# excinuclease ABC subunit UvrB (uvrB), Enterococcus faecalis [lcl]

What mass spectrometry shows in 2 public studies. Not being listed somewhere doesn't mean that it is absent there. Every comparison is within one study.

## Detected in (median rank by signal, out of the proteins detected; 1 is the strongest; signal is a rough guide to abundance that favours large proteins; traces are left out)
cultured cells | #440 of 1100 (2 studies, 150 to 740)

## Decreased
4 h vs 1 h after dilution into fresh BHI — Enterococcus faecalis OG1RF cultures in BHI broth — 1.4x (n=3)
6 h vs 1 h after dilution into fresh BHI — Enterococcus faecalis OG1RF cultures in BHI broth — 1.5x (n=3)